**Pseudomonas aeruginosa Type IV pilus inner membrane component PilO (pilO)**

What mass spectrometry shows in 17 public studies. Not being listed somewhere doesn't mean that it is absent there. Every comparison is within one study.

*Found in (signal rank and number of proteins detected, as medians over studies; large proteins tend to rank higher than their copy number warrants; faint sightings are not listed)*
intracellular in epithelial cells (Pseudomonas aeruginosa with Homo sapiens)	no. 630 of 4200 (1 study)
cultured cells (Pseudomonas aeruginosa with Achromobacter xylosoxidans)	no. 490 of 840 (1 study)
cultured cells	no. 970 of 2700 (14 studies, middle half 730 to 1400)
cultured cells (Pseudomonas aeruginosa with Pseudomonas phage phiKZ)	no. 1400 of 3300 (1 study)
cultured cells (Pseudomonas aeruginosa with Pseudomonas phage WCHPA-P1)	no. 2100 of 3400 (1 study)

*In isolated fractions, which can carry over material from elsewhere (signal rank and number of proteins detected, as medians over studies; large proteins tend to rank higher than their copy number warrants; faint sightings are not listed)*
cultured cells, membranes	no. 200 of 3600 (1 study)

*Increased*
carbenicillin (4 h) vs untreated 4 h control — Pseudomonas aeruginosa clinical isolate LESB58 grown in cation-adjusted Mueller-Hinton broth — 1.7x (n=4)
nutrient-replete growth vs 48 h nitrogen starvation — Pseudomonas aeruginosa UCBPP-PA14 cells in MOPS minimal medium — 2x (n=4)

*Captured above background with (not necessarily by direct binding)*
heme probe IW39 vs DMSO, cells grown in minimal medium — probe-labelled, biotin-enriched proteins from Pseudomonas aeruginosa PAO1 cells — 5.8x (n=4)
100 µM D3 probe enrichment vs DMSO — streptavidin enrichments of D3 probe-labelled proteins from Pseudomonas aeruginosa PAO1 cells — 2.6x (n=4)